Title: Neurospora crassa NCU06108 – UPF0135 protein

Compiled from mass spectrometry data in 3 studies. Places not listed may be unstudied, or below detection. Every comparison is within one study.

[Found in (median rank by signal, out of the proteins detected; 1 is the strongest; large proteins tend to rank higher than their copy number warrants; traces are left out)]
- mycelium  #1200 of 3600 (1 study)
- conidia  #1200 of 3600 (1 study)
- cultured cells  #1200 of 3200 (2 studies, 890 to 1500)